# Meclizine versus vehicle in Mycobacterium tuberculosis-infected mouse bone marrow-derived macrophages: TCA cycle intermediates

Mouse bone marrow-derived macrophages infected with Mycobacterium tuberculosis were treated for 24 hours with 20 µM meclizine or with 0.2% DMSO. Meclizine is an approved antihistamine that shifts cellular energy metabolism away from mitochondrial oxidative phosphorylation and toward glycolysis. The study proposes that glycolytically active macrophages put more oxidative stress on the bacteria and make them more sensitive to drugs. A targeted LC-MS/MS panel measured pyruvate, lactate and TCA cycle intermediates.

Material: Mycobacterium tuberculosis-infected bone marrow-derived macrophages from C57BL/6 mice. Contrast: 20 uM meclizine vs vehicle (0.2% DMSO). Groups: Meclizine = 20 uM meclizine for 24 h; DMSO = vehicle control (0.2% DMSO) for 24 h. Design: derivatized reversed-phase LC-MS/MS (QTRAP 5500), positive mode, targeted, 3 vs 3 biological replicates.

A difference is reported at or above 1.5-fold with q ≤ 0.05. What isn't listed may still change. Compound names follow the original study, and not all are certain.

Of 8 compounds tested, none was higher and 1 lower in “Meclizine” than in “DMSO”.

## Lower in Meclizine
* Citric acid; 2.2×, 3/3 agree

Citrate was lower with meclizine. Citrate forms when acetyl-CoA condenses with oxaloacetate, so its drop fits less carbon entering the mitochondrial TCA cycle. Only eight metabolites were measured, so this is a narrow view of central carbon metabolism.